# Equus caballus NOP58, NOP58 ribonucleoprotein

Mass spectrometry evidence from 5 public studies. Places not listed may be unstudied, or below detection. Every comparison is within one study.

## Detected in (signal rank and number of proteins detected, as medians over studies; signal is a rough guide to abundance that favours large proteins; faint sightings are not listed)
- superficial digital flexor tendon  #730 of 4600 (1 study)
- common digital extensor tendon  #780 of 3800 (1 study)
- deep digital flexor tendon  #880 of 3900 (1 study)
- endometrium  #790 of 2000 (1 study)
- articular cartilage  #1000 of 3000 (1 study)
- myofibroblasts  #1500 of 3200 (1 study)
- right ventricle  #2200 of 4600 (1 study)
- left atrium  #2400 of 4500 (1 study)
- right atrium  #2500 of 4800 (1 study)
- left ventricle  #2600 of 4500 (1 study)